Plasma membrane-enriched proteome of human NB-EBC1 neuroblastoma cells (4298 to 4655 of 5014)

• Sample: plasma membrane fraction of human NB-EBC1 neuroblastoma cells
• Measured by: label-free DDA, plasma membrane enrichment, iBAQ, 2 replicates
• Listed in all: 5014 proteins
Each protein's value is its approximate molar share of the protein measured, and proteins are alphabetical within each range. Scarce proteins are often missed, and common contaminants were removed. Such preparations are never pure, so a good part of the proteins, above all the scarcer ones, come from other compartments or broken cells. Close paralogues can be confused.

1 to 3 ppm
• AAK1
• ABAT
• ABHD10
• ABLIM1
• ABTB3
• ACAD10
• ACBD6
• ADGRB2
• AFTPH
• AGAP1
• AKT1
• ALDH18A1
• ALG14
• ALG6
• AMPH
• ANGPTL2
• ANKRD27
• ANKRD28
• ANKS1A
• AP1G2
• AP3B1
• APBA2
• ARHGAP35
• ARHGEF28
• ARIH1
• ARK2N
• ARL6IP4
• ARMC6
• ARMC8
• ARMT1
• ATCAY
• ATP8A2
• ATPAF1
• ATXN2L
• ATXN3
• BABAM1
• BAZ2A
• BBS1
• BLTP2
• BLTP3A
• BRCC3
• BRD3
• BRSK2
• C4B
• CACHD1
• CAMK2B
• CCDC88A
• CCDC88C
• CDC73
• CDH11
• CFAP45
• CGREF1
• CHD1L
• CHD7
• CHML
• CHRNA5
• CIT
• CKAP2
• CLIP3
• CLUH
• COIL
• COX11
• CPSF1
• CPT2
• CRACR2A
• CSTF2T
• CTPS2
• CTTNBP2NL
• DAGLA
• DDX24
• DDX27
• DDX31
• DDX46
• DHPS
• DIAPH3
• DICER1
• DIP2A
• DIS3L2
• DLG5
• DNAJB14
• DNAJC2
• DNMBP
• DOCK5
• DOCK6
• DOHH
• DPP9
• DST
• EHD4
• EIPR1
• ELMO1
• ELMO2
• EPPK1
• ETFDH
• EXOC6B
• EXTL3
• FAM169A
• FASTKD2
• FHIP2B
• FIRRM
• FKBP15
• FMNL1
• FNDC3B
• FRMD4A
• FRYL
• FSD1L
• FYCO1
• GABRA3
• GALE
• GALNT11
• GATA3
• GBA2
• GCLC
• GFRA1
• GNL2
• GPR180
• GRIK3
• GSTCD
• GUCY1B1
• HCFC1
• HEATR5B
• HERC4
• HGFAC
• HLTF
• HSDL1
• HSDL2
• IARS2
• IDE
• IDH3B
• IFT122
• IFT140
• IFT46
• IKBKB
• INPP4A
• INTS1
• INTS15
• IPO13
• IRF2BP1
• ISY1
• ITGB3
• KANK2
• KANSL1
• KBTBD2
• KCNH8
• KCNMA1
• KEAP1
• KIF15
• KIF16B
• KIF22
• KIF3B
• KIF4A/KIF4B
• KIF5A
• LAMA5
• LPIN1
• LRP10
• LRP12
• LRP5
• LSM14B
• LTN1
• LUC7L
• LZTS2
• MAGED1
• MAN2B2
• MAP1A
• MAP2
• MAPK14
• MAPK3
• MARK2
• MED15
• MED27
• MEGF8
• MKRN2
• MMP16
• MON2
• MRPL1
• MRPL21
• MRPS27
• MRPS9
• MTFR1
• MTHFD1L
• MTHFD2
• MTMR6
• MTNAP1
• MTREX
• MYH14
• MYO19
• MYO1E
• MYRFL
• NAGPA
• NARS2
• NCKAP5L
• NCR3LG1
• NDST1
• NEFL
• NELFCD
• NELFE
• NEMF
• NFIC
• NISCH
• NOL11
• NOM1
• NOMO2/NOMO3
• NOP14
• NSG1
• NUDT1
• NUMBL
• OLFML3
• OPTN
• PARP14
• PARS2
• PATL1
• PDE8A
• PDZRN3
• PELP1
• PEX13
• PHACTR4
• PHYHIPL
• PIGN
• PKN1
• PLEKHO2
• PLK1
• PLS1
• PNPO
• POLR2A
• POLR3B
• POLR3C
• POLR3D
• POLR3F
• PPFIA2
• PPIP5K2
• PPM1A
• PPP1R12C
• PPP2R1B
• PPP2R5A
• PRIM2
• PRRC2C
• PRUNE2
• PSME3IP1
• PTPRJ
• PTPRN2
• RAB11FIP5
• RAB3IP
• RABGEF1
• RADIL
• RALGAPA1
• RASA1
• RASA4/RASA4B
• RASAL2
• RFNG
• RGS7
• RHBDF2
• RHPN2
• RIF1
• RILPL1
• RIMS2
• RIOK1
• RNF20
• RNFT2
• ROBO1
• ROCK1
• ROCK2
• ROR1
• RPAP1
• RPF2
• RPIA
• RRP15
• RTF2
• SAAL1
• SAFB
• SARS2
• SART3
• SCAF4
• SCN2A
• SCN3A
• SCN5A
• SEC24A
• SEC61A2
• SHC3
• SHMT1
• SIAE
• SIDT2
• SIN3A
• SLC2A8
• SLCO4A1
• SLK
• SLX9
• SMARCAD1
• SMG6
• SMG7
• SNAP47
• SON
• SPAG1
• SPRED1
• SRCIN1
• STAT2
• SUOX
• SUPT5H
• SYN1
• SYNE1
• SYNE2
• SYT9
• TAF4
• TARBP1
• TBC1D31
• TBCK
• TCF25
• TCP11L1
• TECPR1
• TERF2
• TERF2IP
• TFIP11
• TGFB1I1
• THOC7
• THRAP3
• TIMELESS
• TLNRD1
• TMEM131
• TMF1
• TMTC2
• TNKS1BP1
• TNS3
• TOP2A
• TOPBP1
• TPR
• TRAPPC10
• TRIM2
• TRIM46
• TRPM7
• TSC1
• TTI1
• TXNDC16
• TXNDC9
• UACA
• UBE4A
• UCK2
• ULK3
• USP24
• USP32
• USP6NL
• UTP14A
• UTP6
• VAV2
• VIPAS39
• VPS41
• VPS8
• WDR26
• WDR7
• WDR75
• WDR89
• WNK1
• WNK2
• XPO6
• XRN1
• YTHDC2
• ZC3H7B
• ZFYVE26
• ZMYM3
• ZNF248/ZNF124/ZNF491/…
• ZNF638